**Hexose 6-phosphate**

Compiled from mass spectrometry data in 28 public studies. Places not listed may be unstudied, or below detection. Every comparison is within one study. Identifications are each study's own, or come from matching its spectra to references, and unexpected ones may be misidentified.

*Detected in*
- liver (Mus musculus) — 4 studies
- cultured cells (Escherichia coli) — 3 studies
- blood serum (Mus musculus) — 3 studies
- liver (Homo sapiens) — 2 studies
- bone marrow-derived macrophages (Mus musculus) — 2 studies
- whole animal (Aphaenogaster picea) — 1 study
- cultured cells (Auxenochlorella protothecoides) — 1 study
- root (Cynodon transvaalensis with Belonolaimus longicaudatus) — 1 study
- whole body (Drosophila melanogaster) — 1 study
- head (Drosophila melanogaster) — 1 study
- blood serum (Homo sapiens) — 1 study
- AML cell lines (Homo sapiens) — 1 study
- PC-3 cells (Homo sapiens) — 1 study
- blood plasma (Homo sapiens) — 1 study
- pupa (Megachile rotundata) — 1 study
- juvenile (Metacarcinus magister) — 1 study
- kidney (Mus musculus) — 1 study
- lung (Mus musculus) — 1 study
- CD8+ T cells (Mus musculus) — 1 study
- blood serum (Mus musculus with Pseudomonas aeruginosa) — 1 study
- skeletal muscle (Mus musculus) — 1 study
- heart (Mus musculus) — 1 study
- brain (Mus musculus) — 1 study
- duodenum (Rattus norvegicus) — 1 study
- ileum (Rattus norvegicus) — 1 study
- placenta (Rattus norvegicus) — 1 study
- cultured cells (Saccharomyces cerevisiae) — 1 study
- cultured cells (Salmonella enterica) — 1 study
- endosperm (Zea mays) — 1 study
- kernel (Zea mays) — 1 study
- dental plaque (microbial community with Homo sapiens) — 1 study

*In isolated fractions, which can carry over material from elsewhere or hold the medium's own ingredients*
- cultured cells, culture medium (Escherichia coli) — 1 study

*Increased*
- 1 uM cytarabine (24 h) vs untreated [human AML cell lines (eight cytogenetically different lines pooled)]: 3.4-fold (n=8)
- LPS + IFN-gamma (18 h) vs untreated, in wild-type cells [bone marrow-derived macrophages from mice]: 5.5-fold (n=4)
- LPS + IFN-gamma (18 h) vs untreated, in Hif1a knockout cells [bone marrow-derived macrophages from mice]: 3.4-fold (n=4)
- red-eye pupae vs prepupae [whole pupae of the alfalfa leafcutting bee Megachile rotundata]: 2-fold (n=20)
- melanized pupae vs red-eye pupae [whole pupae of the alfalfa leafcutting bee Megachile rotundata]: 2.1-fold (n=20)

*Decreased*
- Hif1a knockout vs wild type, both with LPS + IFN-gamma for 18 h [bone marrow-derived macrophages from mice]: 1.9-fold (n=4)
- ridA knockout vs wild type [Salmonella enterica serovar Typhimurium cells grown in M9 minimal medium]: 2.5-fold (n=6)
- high-fat diet (cornmeal + 15% coconut oil) vs non-fat cornmeal diet [bodies of adult Drosophila melanogaster flies]: 3.2-fold (n=24)